## Proteasome subunit alpha type (LOC123172059), Triticum aestivum [A0A3B6IRU6]

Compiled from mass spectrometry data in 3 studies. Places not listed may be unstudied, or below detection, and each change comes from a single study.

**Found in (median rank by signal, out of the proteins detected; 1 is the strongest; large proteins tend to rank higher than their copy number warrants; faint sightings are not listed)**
sourdough bread (microbial community with Triticum aestivum)	rank 710 of 1800 (1 study)
leaf	rank 1500 of 4100 (1 study)
yeast bread (Triticum aestivum with Saccharomyces cerevisiae)	rank 910 of 1400 (1 study)
root	rank 2100 of 6100 (1 study)